# RHTO_00474 Mitochondrial phosphate carrier protein, Rhodotorula toruloides [M7X6Q6]

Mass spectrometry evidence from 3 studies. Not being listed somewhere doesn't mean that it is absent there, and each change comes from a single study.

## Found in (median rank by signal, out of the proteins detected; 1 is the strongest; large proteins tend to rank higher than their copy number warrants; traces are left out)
cultured cells	rank 31 of 2800 (3 studies, 23 to 77)

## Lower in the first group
Rhodotorula toruloides cells grown on xylose in batch bioreactors; 120 h stationary phase vs 48 h exponential phase: 1.6-fold (n=3)
Rhodotorula toruloides cells grown on xylose in batch bioreactors; 168 h late stationary phase vs 48 h exponential phase: 1.7-fold (n=3)